A0A480J9N1 Myosin-11 in Sus scrofa

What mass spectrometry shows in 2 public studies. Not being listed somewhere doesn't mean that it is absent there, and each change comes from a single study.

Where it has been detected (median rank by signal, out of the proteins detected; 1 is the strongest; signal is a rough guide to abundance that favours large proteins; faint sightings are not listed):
vocal fold	rank 570 of 1600 (1 study)
small intestine submucosa	rank 590 of 1300 (1 study)

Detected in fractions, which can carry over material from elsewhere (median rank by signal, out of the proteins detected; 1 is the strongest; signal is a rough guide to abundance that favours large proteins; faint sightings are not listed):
stomach, extracellular matrix	rank 49 of 560 (1 study)